# Compounds identified in gall bladder extracts of shorebirds and allies (Charadriiformes)

Gall bladders from birds of the order Charadriiformes, which includes gulls, terns and waders, were extracted with methanol. The extracts were profiled by reversed-phase liquid chromatography with tandem mass spectrometry, and compounds were named by matching fragment spectra to reference libraries. The gall bladder stores bile, which carries bile acids synthesized in the liver from cholesterol and conjugated to an amino acid before secretion.

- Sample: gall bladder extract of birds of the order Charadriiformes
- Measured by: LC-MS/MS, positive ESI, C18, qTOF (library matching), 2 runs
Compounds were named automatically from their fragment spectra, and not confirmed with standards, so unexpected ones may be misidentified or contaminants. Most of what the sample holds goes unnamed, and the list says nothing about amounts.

Molecule	Runs found in
Phenylalanine	2/2
Taurolithocholic acid	1/2
Tyrosine	1/2

Taurolithocholic acid is a taurine conjugate, in line with birds conjugating bile acids mainly with taurine. Phenylalanine and tyrosine are ordinary amino acids that can occur in bile. Spectral matching names only a small part of what is present, so major bile constituents may be missing from the list.